== Arabidopsis thaliana Ethylene-insensitive protein 2 (EIN2) ==

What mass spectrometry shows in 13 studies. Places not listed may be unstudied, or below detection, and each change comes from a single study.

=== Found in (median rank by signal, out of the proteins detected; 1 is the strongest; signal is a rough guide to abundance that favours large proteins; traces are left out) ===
shoot: #2200 of 5200 (2 studies, 980 to 3300)
whole plant: #4700 of 10000 (1 study)
root: #3900 of 6600 (5 studies, 2200 to 4600)
seed: #5300 of 7800 (1 study)

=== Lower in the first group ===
carbon starvation vs control with carbon [Arabidopsis thaliana Col-0 plants]: quantified only in control (n=4)
carbon starvation vs control with carbon, in atg5 knockout [Arabidopsis thaliana plants]: 3.1× (n=4)
carbon starvation vs control with carbon, in atg7 knockout [Arabidopsis thaliana plants]: 3.3× (n=4)

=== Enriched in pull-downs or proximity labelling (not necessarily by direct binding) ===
CASP1-TurboID vs plasma membrane TurboID (SYP122) [streptavidin pull-downs from roots of Arabidopsis thaliana seedlings fed biotin]: 11× (n=3)
GFP-AGO1 pull-down vs Col-0 (no GFP) control pull-down, both after 1 h at 37°C [anti-GFP pull-downs from Arabidopsis thaliana seedlings]: 5.6× (n=4)
AtGRP7 RNA bait pull-down vs empty beads [AtGRP7 RNA-bait pull-downs from nuclear protein extract of Arabidopsis thaliana seedlings vs empty-bead pull-downs from nuclear protein extract of Arabidopsis thaliana seedlings]: quantified only in AtGRP7 RNA bait (n=4)
PNET1-TurboID pull-down vs wild type [streptavidin pull-downs of biotinylated proteins from 4-day-old Arabidopsis thaliana seedlings]: quantified only in PNET1-TurboID (n=2)

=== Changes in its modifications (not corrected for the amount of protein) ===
S648 phosphorylation (Q9S814): phosphate vs phosphate-starved [Arabidopsis thaliana suspension cell cultures]: quantified only in starved (n=4)